## Katanin p60 ATPase-containing subunit A-like 1 (Katnal1), Mus musculus [Q8K0T4]

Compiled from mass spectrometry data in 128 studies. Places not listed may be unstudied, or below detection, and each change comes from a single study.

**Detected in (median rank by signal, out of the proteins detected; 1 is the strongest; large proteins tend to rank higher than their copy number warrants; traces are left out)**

- round spermatids	#1700 of 6100 (2 studies, 1400 to 2000)
- thalamus	#2200 of 8800 (1 study)
- testis	#2200 of 6600 (6 studies, 2100 to 6000)
- forebrain excitatory neurons	#1900 of 4700 (1 study)
- nucleus accumbens	#2100 of 5400 (1 study)
- cultured hippocampal neurons	#2000 of 4400 (1 study)
- cerebral cortex	#2500 of 6700 (8 studies, middle half 2100 to 2900)
- prefrontal cortex	#2300 of 5600 (4 studies, 1700 to 2500)
- brain	#2500 of 5900 (28 studies, middle half 2000 to 3100)
- frontal cortex	#2500 of 5400 (2 studies, 2400 to 2600)
- mini-oocytes	#2700 of 6000 (1 study)
- striatum	#2700 of 5700 (7 studies, 1700 to 3400)
- hippocampal neurons	#3100 of 7300 (2 studies, 2600 to 3500)
- cortical neurons (Mus musculus with West Nile virus)	#2500 of 4800 (1 study)
- dorsal root ganglion	#3500 of 8800 (2 studies, 3400 to 3500)
- corpus callosum	#2600 of 5100 (2 studies, 2600 to 2700)
- MII oocytes	#2700 of 5200 (2 studies, 2100 to 3300)
- hippocampus	#2900 of 5500 (21 studies, middle half 2400 to 3400)
- ML-1 cells	#3300 of 7000 (1 study)
- cerebellum	#3200 of 6600 (5 studies, 2400 to 4300)
- late 1-cell embryo	#2900 of 5200 (2 studies, 2800 to 3000)
- cortical neurons	#3100 of 5800 (4 studies, 2800 to 3900)
- cortex	#3000 of 5400 (2 studies, 2600 to 3400)
- hypothalamus	#3200 of 6200 (4 studies, 2000 to 3700)
- B16 cells	#3200 of 5600 (1 study)
- sciatic nerve	#3600 of 6700 (4 studies, 3000 to 4200)
- midbrain	#3200 of 5100 (1 study)
- late 2-cell embryo	#3200 of 5200 (2 studies, 3100 to 3300)
- bone marrow	#3500 of 6200 (1 study)
- primary neurons	#4300 of 9200 (1 study)
- forebrain	#3900 of 7600 (1 study)
- NSC-34 cells	#3800 of 6300 (1 study)
- embryo head	#4200 of 7400 (1 study)
- LLC cells	#3600 of 5500 (1 study)
- kidney	#4500 of 8200 (2 studies, 3400 to 5600)
- spinal cord stem cell cultures	#4400 of 7700 (1 study)
- spleen	#4400 of 7800 (2 studies, 3600 to 5300)
- retina	#4300 of 7300 (3 studies, 3400 to 4300)
- lung	#4600 of 8300 (2 studies, 4400 to 4800)
- spermatocytes	#4200 of 7000 (1 study)
- mIMCD3 cells	#3800 of 5400 (1 study)
- embryonic fibroblasts	#4800 of 8400 (2 studies, 4700 to 5000)
- podocytes	#4600 of 7400 (1 study)
- pancreatic islets	#4900 of 8500 (2 studies)
- lung fibroblasts	#4500 of 7100 (1 study)
- hepatoma cells	#5100 of 8600 (1 study)
- liver	#5400 of 9600 (2 studies, 5400 to 5500)
- CD8+ T cells	#4900 of 7300 (2 studies, 4600 to 5200)
- spermatogonia	#5000 of 7300 (1 study)
- colon	#6000 of 8800 (1 study)
- glomeruli	#6300 of 9700 (1 study)

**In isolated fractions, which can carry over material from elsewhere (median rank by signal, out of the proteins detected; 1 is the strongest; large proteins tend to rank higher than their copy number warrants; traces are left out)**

- cerebral cortex, synaptoneurosomes	#2100 of 8600 (1 study)

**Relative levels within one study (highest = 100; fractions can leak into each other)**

- brain 100, liver 30, kidney 29
- kidney 100, brain 51, bone marrow 26, spleen 25, down to large intestine 11
- dorsal spinal cord 100, dorsal root ganglion 53, sciatic nerve 35

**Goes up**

- allograft tumors of mouse melanoma cells grown in C57BL/6 mice; Ndufs4 knockout vs non-targeting control: 1.3x (n=4)
- neocortex lysate of CD-1 mice; E15.5 vs E14: 1.7x (n=3)

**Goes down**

- activated OT-1 CD8 T cells expanded in culture from mouse lymph nodes, fixed and sorted by cell cycle phase; late G1 (high phospho-Rb) vs G0/early G1 (low phospho-Rb): 2x (n=3)
- testis of 11-month-old male mice; human aromatase overexpression (AROM+) vs wild type: 1.8x (n=3)
- testes of adult mice; Mov10l1 conditional knockout vs littermate control: 2x (n=5)
- testis of six-week-old male C57 mice; NHWD870 (4 mg/kg, 3 weeks) vs untreated: 1.5x (n=3)

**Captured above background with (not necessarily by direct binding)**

- biotinylated proteins captured from hippocampal CA1 pyramidal neurons of mice; Homer1 intrabody-TurboID vs control TurboID: 3.5x (n=4)
- streptavidin pull-downs from plantar paw skin of adult mice fed biotin water; Advillin-Cre TurboID vs Cre-negative control, both given biotin water: quantified only in TurboID peripheral terminals (n=9)

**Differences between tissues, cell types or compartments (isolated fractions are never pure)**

- Mus musculus; isolated brain endothelial cells vs full brain tissue: 19x lower (n=4)
- Mus musculus; dorsal spinal cord vs dorsal root ganglia: 1.9x higher (n=6)
- Mus musculus; kidney vs brain: 3.5x lower (n=2)
- Mus musculus; liver vs brain: 3.3x lower (n=2)
- mouse neural stem cells; nucleus vs whole cell input: 1.8x lower (n=4)
- mouse neural stem cells; nucleus vs cytosol: 2x lower (n=4)